## Mammalian cell entry related domain protein (ZMO1016) in Zymomonas mobilis

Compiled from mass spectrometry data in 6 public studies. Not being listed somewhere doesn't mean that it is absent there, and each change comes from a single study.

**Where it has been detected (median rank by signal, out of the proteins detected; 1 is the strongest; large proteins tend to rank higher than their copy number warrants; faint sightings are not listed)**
  cultured cells  no. 650 of 1500 (6 studies, 540 to 740)

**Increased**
  cell pellets of Zymomonas mobilis ZM4 expressing Caulobacter crescentus glycosyl hydrolase GH3; cellobiose-adapted growth vs glucose growth: 1.9x (n=3)
  extracellular fraction (culture supernatant) of Zymomonas mobilis ZM4 expressing Caulobacter crescentus glycosyl hydrolase GH3; cellobiose-adapted growth vs glucose growth: 2.1x (n=3)
  Zymomonas mobilis ZM4 cultures grown anaerobically; 0.3 M ethanol vs untreated minimal medium: 1.7x (n=3)
  Zymomonas mobilis ZM4 cultures grown anaerobically; 0.6 M ethanol vs untreated minimal medium: 1.6x (n=3)

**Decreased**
  Zymomonas mobilis ZM4 cultures in minimal glucose medium; oxygen exposure for 120 min vs anaerobic time zero: 1.9x (n=3)